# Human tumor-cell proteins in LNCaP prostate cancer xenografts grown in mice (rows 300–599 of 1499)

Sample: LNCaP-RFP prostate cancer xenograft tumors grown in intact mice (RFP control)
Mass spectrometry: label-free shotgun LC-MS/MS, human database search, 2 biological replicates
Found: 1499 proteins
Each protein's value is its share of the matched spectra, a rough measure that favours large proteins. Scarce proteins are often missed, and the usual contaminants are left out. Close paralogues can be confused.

300. KHSRP Far upstream element-binding protein 2 — 850 ppm
301. F2 Prothrombin — 840 ppm
302. LRPPRC Leucine-rich PPR motif-containing protein, mitochondrial — 840 ppm
303. COL6A3 Collagen alpha-3(VI) chain — 840 ppm
304. SANBR SANT and BTB domain regulator of class switch recombination — 840 ppm, seen in 1 of 2
305. PGM1 Phosphoglucomutase-1 — 830 ppm
306. PYGB Glycogen phosphorylase, brain form — 830 ppm
307. GFPT1 Glutamine--fructose-6-phosphate aminotransferase [isomerizing] 1 — 830 ppm
308. ALDH2 Aldehyde dehydrogenase, mitochondrial — 830 ppm
309. SHMT2 Serine hydroxymethyltransferase, mitochondrial — 830 ppm
310. GCN1 Stalled ribosome sensor GCN1 — 820 ppm
311. MDH1 Malate dehydrogenase, cytoplasmic — 820 ppm
312. ESD S-formylglutathione hydrolase — 820 ppm
313. RPL10A Large ribosomal subunit protein uL1 — 810 ppm
314. NID1 Nidogen-1 — 810 ppm
315. NARS1 Asparagine--tRNA ligase, cytoplasmic — 800 ppm
316. RPS5 Small ribosomal subunit protein uS7 — 800 ppm
317. IQGAP1 Ras GTPase-activating-like protein IQGAP1 — 800 ppm
318. PSMA6 Proteasome subunit alpha type-6 — 800 ppm
319. APRT Adenine phosphoribosyltransferase — 800 ppm
320. IPO5 Importin-5 — 790 ppm
321. NOP56 Nucleolar protein 56 — 790 ppm
322. MIF Macrophage migration inhibitory factor — 790 ppm
323. CIRBP Cold-inducible RNA-binding protein — 780 ppm
324. UBE2L3 Ubiquitin-conjugating enzyme E2 L3 — 780 ppm
325. DDX17 Probable ATP-dependent RNA helicase DDX17 — 780 ppm
326. PCBP1 Poly(rC)-binding protein 1 — 780 ppm
327. LMAN1 Protein ERGIC-53 — 780 ppm
328. CBX3 Chromobox protein homolog 3 — 760 ppm
329. EZR Ezrin — 760 ppm
330. PSMA4 Proteasome subunit alpha type-4 — 760 ppm
331. RAB6A Ras-related protein Rab-6A — 750 ppm
332. SUB1 Activated RNA polymerase II transcriptional coactivator p15 — 750 ppm
333. CAP1 Adenylyl cyclase-associated protein 1 — 750 ppm
334. SEPTIN7 Septin-7 — 750 ppm
335. PSMD3 26S proteasome non-ATPase regulatory subunit 3 — 750 ppm
336. SEPTIN9 Septin-9 — 750 ppm
337. PSMC6 26S proteasome regulatory subunit 10B — 750 ppm
338. RAB1A Ras-related protein Rab-1A — 740 ppm
339. RPS12 Small ribosomal subunit protein eS12 — 730 ppm
340. DLD Dihydrolipoyl dehydrogenase, mitochondrial — 730 ppm
341. PSMD13 26S proteasome non-ATPase regulatory subunit 13 — 730 ppm
342. ALDH9A1 4-trimethylaminobutyraldehyde dehydrogenase — 730 ppm
343. RPL17 Large ribosomal subunit protein uL22 — 720 ppm
344. PRDX3 Thioredoxin-dependent peroxide reductase, mitochondrial — 710 ppm
345. UTRN Utrophin — 710 ppm
346. UBE2N Ubiquitin-conjugating enzyme E2 N — 710 ppm
347. TPM3 Tropomyosin alpha-3 chain — 710 ppm
348. HBB Hemoglobin subunit beta — 710 ppm, seen in 1 of 2
349. VPS35 Vacuolar protein sorting-associated protein 35 — 700 ppm
350. HADHB Trifunctional enzyme subunit beta, mitochondrial — 700 ppm
351. RPSA Small ribosomal subunit protein uS2 — 700 ppm
352. RPL9 Large ribosomal subunit protein uL6 — 700 ppm
353. RAB14 Ras-related protein Rab-14 — 690 ppm
354. CHTF8 — 690 ppm, seen in 1 of 2
355. RTCB RNA-splicing ligase RtcB homolog — 690 ppm
356. EIF3I Eukaryotic translation initiation factor 3 subunit I — 680 ppm
357. PSMC5 26S proteasome regulatory subunit 8 — 680 ppm
358. ATP5F1C ATP synthase F(1) complex subunit gamma, mitochondrial — 680 ppm
359. MIA3 Transport and Golgi organization protein 1 homolog — 680 ppm
360. RAB7A Ras-related protein Rab-7a — 680 ppm
361. HUWE1 E3 ubiquitin-protein ligase HUWE1 — 670 ppm
362. CTNND1 Catenin delta-1 — 670 ppm
363. NAMPT Nicotinamide phosphoribosyltransferase — 660 ppm
364. PSMA7 Proteasome subunit alpha type-7 — 660 ppm
365. DDX1 ATP-dependent RNA helicase DDX1 — 660 ppm
366. OLA1 Obg-like ATPase 1 — 660 ppm
367. EEF1B2 Elongation factor 1-beta — 640 ppm
368. ELAVL1 ELAV-like protein 1 — 640 ppm
369. CS Citrate synthase, mitochondrial — 640 ppm
370. RPS7 Small ribosomal subunit protein eS7 — 640 ppm
371. FUBP1 Far upstream element-binding protein 1 — 640 ppm
372. EIF3B Eukaryotic translation initiation factor 3 subunit B — 640 ppm
373. ATP5PD ATP synthase peripheral stalk subunit d, mitochondrial — 640 ppm
374. EEF1D Elongation factor 1-delta — 640 ppm
375. CAPZA1 F-actin-capping protein subunit alpha-1 — 630 ppm
376. TRAP1 Heat shock protein 75 kDa, mitochondrial — 630 ppm
377. GOT1 Aspartate aminotransferase, cytoplasmic — 630 ppm
378. RPS27A Ubiquitin-ribosomal protein eS31 fusion protein — 630 ppm, seen in 1 of 2
379. RPL27 Large ribosomal subunit protein eL27 — 630 ppm
380. FBL rRNA 2'-O-methyltransferase fibrillarin — 630 ppm
381. PFKP ATP-dependent 6-phosphofructokinase, platelet type — 630 ppm
382. ANP32B Acidic leucine-rich nuclear phosphoprotein 32 family member B — 630 ppm
383. RPL12 Large ribosomal subunit protein uL11 — 620 ppm
384. RANBP2 E3 SUMO-protein ligase RanBP2 — 620 ppm
385. PSMA2 Proteasome subunit alpha type-2 — 620 ppm
386. SPTBN2 Spectrin beta chain, non-erythrocytic 2 — 610 ppm
387. USO1 General vesicular transport factor p115 — 610 ppm
388. RPS14 Small ribosomal subunit protein uS11 — 610 ppm
389. PTGES3 Prostaglandin E synthase 3 — 610 ppm
390. RARS1 Arginine--tRNA ligase, cytoplasmic — 610 ppm
391. PSMD12 26S proteasome non-ATPase regulatory subunit 12 — 610 ppm
392. C3 Complement C3 — 600 ppm
393. PDLIM5 PDZ and LIM domain protein 5 — 600 ppm
394. VDAC3 Non-selective voltage-gated ion channel VDAC3 — 600 ppm
395. FUS RNA-binding protein FUS — 600 ppm
396. RUVBL2 RuvB-like 2 — 600 ppm
397. EIF3A Eukaryotic translation initiation factor 3 subunit A — 600 ppm
398. RUVBL1 RuvB-like 1 — 600 ppm
399. PPP2R2A Serine/threonine-protein phosphatase 2A 55 kDa regulatory subunit B alpha isoform — 600 ppm
400. S100A11 Protein S100-A11 — 600 ppm
401. HNRNPA0 Heterogeneous nuclear ribonucleoprotein A0 — 600 ppm
402. SUCLG2 Succinate--CoA ligase [GDP-forming] subunit beta, mitochondrial — 590 ppm
403. SERPINB6 Serpin B6 — 590 ppm
404. MME Neprilysin — 590 ppm
405. DPYSL2 Dihydropyrimidinase-related protein 2 — 590 ppm
406. SFXN1 Sideroflexin-1 — 590 ppm
407. NDUFS1 NADH-ubiquinone oxidoreductase 75 kDa subunit, mitochondrial — 590 ppm
408. LONP1 Lon protease homolog, mitochondrial — 590 ppm
409. RPL8 Large ribosomal subunit protein uL2 — 580 ppm
410. MANF Mesencephalic astrocyte-derived neurotrophic factor — 580 ppm
411. DBI Acyl-CoA-binding protein — 580 ppm
412. AGR2 Anterior gradient protein 2 homolog — 580 ppm
413. MARCKSL1 MARCKS-related protein — 580 ppm
414. SOD1 Superoxide dismutase [Cu-Zn] — 580 ppm
415. CTTN Src substrate cortactin — 580 ppm
416. COX5A Cytochrome c oxidase subunit 5A, mitochondrial — 580 ppm
417. CYB5A Cytochrome b5 — 570 ppm
418. PSMC1 26S proteasome regulatory subunit 4 — 570 ppm
419. PSPC1 Paraspeckle component 1 — 570 ppm
420. PNP Purine nucleoside phosphorylase — 570 ppm
421. SPTA1 Spectrin alpha chain, erythrocytic 1 — 570 ppm
422. EIF4A3 Eukaryotic initiation factor 4A-III — 570 ppm
423. THBS1 Thrombospondin-1 — 570 ppm
424. OXCT1 Succinyl-CoA:3-ketoacid coenzyme A transferase 1, mitochondrial — 570 ppm
425. TTLL12 Tubulin--tyrosine ligase-like protein 12 — 570 ppm
426. FAM162A Protein FAM162A — 570 ppm
427. ANXA6 Annexin A6 — 570 ppm
428. RPL30 Large ribosomal subunit protein eL30 — 570 ppm
429. KIF5B Kinesin-1 heavy chain — 570 ppm
430. HMGN2 Non-histone chromosomal protein HMG-17 — 560 ppm
431. FARSB Phenylalanine--tRNA ligase beta subunit — 560 ppm
432. SLC25A11 Mitochondrial 2-oxoglutarate/malate carrier protein — 560 ppm
433. ARF4 ADP-ribosylation factor 4 — 550 ppm
434. GDI1 Rab GDP dissociation inhibitor alpha — 550 ppm
435. RPS15 Small ribosomal subunit protein uS19 — 550 ppm
436. TXN Thioredoxin — 550 ppm
437. SLC25A1 Tricarboxylate transport protein, mitochondrial — 550 ppm
438. APMAP Adipocyte plasma membrane-associated protein — 550 ppm
439. MTCH2 Mitochondrial carrier homolog 2 — 550 ppm
440. P4HA1 Prolyl 4-hydroxylase subunit alpha-1 — 550 ppm
441. HNRNPF Heterogeneous nuclear ribonucleoprotein F — 550 ppm
442. RPS11 Small ribosomal subunit protein uS17 — 550 ppm
443. TXNL1 Thioredoxin-like protein 1 — 550 ppm
444. KLK3 Prostate-specific antigen — 550 ppm
445. CLIC1 Chloride intracellular channel protein 1 — 540 ppm
446. ARCN1 Coatomer subunit delta — 540 ppm
447. TPM4 Tropomyosin alpha-4 chain — 540 ppm
448. NDUFV1 NADH dehydrogenase [ubiquinone] flavoprotein 1, mitochondrial — 540 ppm
449. GGCT Gamma-glutamylcyclotransferase — 540 ppm
450. VAPA Vesicle-associated membrane protein-associated protein A — 540 ppm
451. RPN2 Dolichyl-diphosphooligosaccharide--protein glycosyltransferase subunit 2 — 540 ppm
452. ACTN1 Alpha-actinin-1 — 540 ppm
453. DDX21 Nucleolar RNA helicase 2 — 540 ppm
454. PDCD6IP Programmed cell death 6-interacting protein — 540 ppm
455. RPS19 Small ribosomal subunit protein eS19 — 540 ppm
456. PTPA Serine/threonine-protein phosphatase 2A activator — 530 ppm
457. ATP1B3 Sodium/potassium-transporting ATPase subunit beta-3 — 530 ppm
458. RPL13 Large ribosomal subunit protein eL13 — 530 ppm
459. SCP2 Sterol carrier protein 2 — 530 ppm
460. CUL4B Cullin-4B — 530 ppm
461. DDX6 Probable ATP-dependent RNA helicase DDX6 — 530 ppm
462. DDT D-dopachrome decarboxylase — 530 ppm
463. YBX3 Y-box-binding protein 3 — 530 ppm
464. CAPZB F-actin-capping protein subunit beta — 530 ppm
465. TKFC Triokinase/FMN cyclase — 530 ppm
466. NACA Nascent polypeptide-associated complex subunit alpha, muscle-specific form — 530 ppm
467. OTUB1 Ubiquitin thioesterase OTUB1 — 520 ppm
468. RPA1 Replication protein A 70 kDa DNA-binding subunit — 520 ppm
469. RPN1 Dolichyl-diphosphooligosaccharide--protein glycosyltransferase subunit 1 — 520 ppm
470. COMT Catechol O-methyltransferase — 520 ppm
471. SF3B3 Splicing factor 3B subunit 3 — 520 ppm
472. MYBBP1A Myb-binding protein 1A — 520 ppm
473. RPL27A Large ribosomal subunit protein uL15 — 520 ppm
474. ALDOB Fructose-bisphosphate aldolase B — 520 ppm
475. IMMT MICOS complex subunit MIC60 — 510 ppm
476. RRM1 Ribonucleoside-diphosphate reductase large subunit — 510 ppm
477. PPP1CB Serine/threonine-protein phosphatase PP1-beta catalytic subunit — 510 ppm
478. AP2B1 AP-2 complex subunit beta — 510 ppm
479. ETFB Electron transfer flavoprotein subunit beta — 510 ppm
480. CDC42 Cell division control protein 42 homolog — 510 ppm
481. SNRPN Small nuclear ribonucleoprotein-associated protein N — 510 ppm
482. DLST Dihydrolipoyllysine-residue succinyltransferase component of 2-oxoglutarate dehydrogenase complex, mitochondrial — 510 ppm
483. NCAM2 Neural cell adhesion molecule 2 — 510 ppm
484. BCAP31 B-cell receptor-associated protein 31 — 510 ppm
485. ASAH1 Acid ceramidase — 510 ppm
486. BGN Biglycan — 510 ppm
487. TF Serotransferrin — 510 ppm
488. LAP3 Cytosol aminopeptidase — 510 ppm
489. HEXB Beta-hexosaminidase subunit beta — 510 ppm
490. PRUNE2 Protein prune homolog 2 — 510 ppm
491. ECI2 Enoyl-CoA delta isomerase 2 — 500 ppm
492. KTN1 Kinectin — 500 ppm
493. SEC22B Vesicle-trafficking protein SEC22b — 500 ppm
494. EIF2S1 Eukaryotic translation initiation factor 2 subunit 1 — 500 ppm
495. RPL23A Large ribosomal subunit protein uL23 — 500 ppm
496. HDLBP Vigilin — 500 ppm
497. SRSF2 Serine/arginine-rich splicing factor 2 — 500 ppm
498. MT-CO2 Cytochrome c oxidase subunit 2 — 500 ppm
499. NANS N-acetylneuraminate-9-phosphate synthase — 500 ppm
500. COL6A1 Collagen alpha-1(VI) chain — 500 ppm
501. TJP1 Tight junction protein 1 — 500 ppm
502. TXNRD1 Thioredoxin reductase 1, cytoplasmic — 500 ppm
503. GATD3 Glutamine amidotransferase-like class 1 domain-containing protein 3, mitochondrial — 490 ppm
504. SNRPD3 Small nuclear ribonucleoprotein Sm D3 — 490 ppm
505. BSG Basigin — 490 ppm
506. ACTR3 Actin-related protein 3 — 490 ppm
507. PFKM ATP-dependent 6-phosphofructokinase, muscle type — 490 ppm
508. GSTO1 Glutathione S-transferase omega-1 — 490 ppm
509. HDGF Hepatoma-derived growth factor — 490 ppm
510. EIF4H Eukaryotic translation initiation factor 4H — 490 ppm
511. ADH5 Alcohol dehydrogenase class-3 — 480 ppm
512. AK2 Adenylate kinase 2, mitochondrial — 480 ppm
513. ATP6V1B2 V-type proton ATPase subunit B, brain isoform — 480 ppm
514. ALDH6A1 Methylmalonate-semialdehyde/malonate-semialdehyde dehydrogenase [acylating], mitochondrial — 480 ppm
515. PSMB5 Proteasome subunit beta type-5 — 480 ppm
516. ARG2 Arginase-2, mitochondrial — 480 ppm
517. GSR Glutathione reductase, mitochondrial — 480 ppm
518. NOLC1 Nucleolar and coiled-body phosphoprotein 1 — 480 ppm
519. H2AZ2 Histone H2A.V — 470 ppm
520. RPL10 Large ribosomal subunit protein uL16 — 470 ppm
521. TUBA1C Tubulin alpha-1C chain — 470 ppm
522. PSMC3 26S proteasome regulatory subunit 6A — 470 ppm
523. ECPAS Proteasome adapter and scaffold protein ECM29 — 470 ppm
524. PSMC4 26S proteasome regulatory subunit 6B — 470 ppm
525. SYNE1 — 470 ppm
526. QARS1 Glutamine--tRNA ligase — 470 ppm
527. MARCKS Myristoylated alanine-rich C-kinase substrate — 470 ppm
528. ALCAM CD166 antigen — 470 ppm
529. SRRM2 Serine/arginine repetitive matrix protein 2 — 460 ppm, seen in 1 of 2
530. DSP Desmoplakin — 460 ppm
531. ATP5PB ATP synthase peripheral stalk subunit b, mitochondrial — 460 ppm
532. TMPO Lamina-associated polypeptide 2, isoforms beta/gamma — 460 ppm
533. ASPH Aspartyl/asparaginyl beta-hydroxylase — 450 ppm
534. COL1A1 Collagen alpha-1(I) chain — 450 ppm
535. ANP32A Acidic leucine-rich nuclear phosphoprotein 32 family member A — 450 ppm
536. RPS6 Small ribosomal subunit protein eS6 — 450 ppm
537. PGM2 Phosphopentomutase — 450 ppm
538. SRP14 Signal recognition particle 14 kDa protein — 450 ppm
539. ATP5PO ATP synthase peripheral stalk subunit OSCP, mitochondrial — 450 ppm
540. PRPF8 Pre-mRNA-processing-splicing factor 8 — 450 ppm
541. SRSF1 Serine/arginine-rich splicing factor 1 — 450 ppm
542. PINX1 — 450 ppm, seen in 1 of 2
543. H1-0 Histone H1.0 — 440 ppm
544. MAPRE1 Microtubule-associated protein RP/EB family member 1 — 440 ppm
545. HSPA6 Heat shock 70 kDa protein 6 — 440 ppm
546. TPR Nucleoprotein TPR — 440 ppm
547. ACIN1 Apoptotic chromatin condensation inducer in the nucleus — 440 ppm
548. EIF3G Eukaryotic translation initiation factor 3 subunit G — 440 ppm
549. EIF4B Eukaryotic translation initiation factor 4B — 440 ppm
550. EIF3L Eukaryotic translation initiation factor 3 subunit L — 440 ppm
551. APEH Acylamino-acid-releasing enzyme — 440 ppm
552. RPL28 Large ribosomal subunit protein eL28 — 440 ppm
553. ATL3 Atlastin-3 — 440 ppm
554. EIF3C Eukaryotic translation initiation factor 3 subunit C — 430 ppm
555. FKBP3 Peptidyl-prolyl cis-trans isomerase FKBP3 — 430 ppm
556. SDHA Succinate dehydrogenase [ubiquinone] flavoprotein subunit, mitochondrial — 430 ppm
557. RAP1B Ras-related protein Rap-1b — 430 ppm
558. RPS16 Small ribosomal subunit protein uS9 — 430 ppm
559. AGK Acylglycerol kinase, mitochondrial — 430 ppm
560. TNPO1 Transportin-1 — 430 ppm
561. VAT1 Synaptic vesicle membrane protein VAT-1 homolog — 430 ppm
562. PDXDC1 Pyridoxal-dependent decarboxylase domain-containing protein 1 — 430 ppm
563. PARP1 Poly [ADP-ribose] polymerase 1 — 430 ppm
564. KARS1 Lysine--tRNA ligase — 430 ppm
565. UBAP2L Ubiquitin-associated protein 2-like — 430 ppm
566. RPS27 Small ribosomal subunit protein eS27 — 420 ppm
567. PSMA3 Proteasome subunit alpha type-3 — 420 ppm
568. SF3A1 Splicing factor 3A subunit 1 — 420 ppm
569. CALD1 Caldesmon — 420 ppm
570. HMGB2 High mobility group protein B2 — 420 ppm
571. SEPTIN2 Septin-2 — 420 ppm
572. ENO2 Gamma-enolase — 420 ppm
573. UGDH UDP-glucose 6-dehydrogenase — 420 ppm
574. NSUN2 RNA cytosine C(5)-methyltransferase NSUN2 — 410 ppm
575. TPM1 Tropomyosin alpha-1 chain — 410 ppm
576. IARS1 Isoleucine--tRNA ligase, cytoplasmic — 410 ppm
577. RPS21 Small ribosomal subunit protein eS21 — 410 ppm
578. YWHAH 14-3-3 protein eta — 410 ppm
579. COL1A2 Collagen alpha-2(I) chain — 410 ppm
580. PSMD6 26S proteasome non-ATPase regulatory subunit 6 — 410 ppm
581. ERP44 Endoplasmic reticulum resident protein 44 — 410 ppm
582. SSR4 Translocon-associated protein subunit delta — 410 ppm
583. UCHL3 Ubiquitin carboxyl-terminal hydrolase isozyme L3 — 400 ppm
584. AMACR Alpha-methylacyl-CoA racemase — 400 ppm
585. DNAJA1 DnaJ homolog subfamily A member 1 — 400 ppm
586. EWSR1 RNA-binding protein EWS — 400 ppm
587. RPL18 Large ribosomal subunit protein eL18 — 400 ppm
588. GLG1 Golgi apparatus protein 1 — 400 ppm
589. SPTAN1 Spectrin alpha chain, non-erythrocytic 1 — 400 ppm
590. RPS15A Small ribosomal subunit protein uS8 — 400 ppm
591. CTNNB1 Catenin beta-1 — 400 ppm
592. EIF6 Eukaryotic translation initiation factor 6 — 400 ppm
593. GRHPR Glyoxylate reductase/hydroxypyruvate reductase — 390 ppm
594. AP1B1 AP-1 complex subunit beta-1 — 390 ppm
595. RPL14 Large ribosomal subunit protein eL14 — 390 ppm
596. SMC3 Structural maintenance of chromosomes protein 3 — 390 ppm
597. ACSL3 Fatty acid CoA ligase Acsl3 — 390 ppm
598. GSS Glutathione synthetase — 390 ppm
599. SURF4 Surfeit locus protein 4 — 390 ppm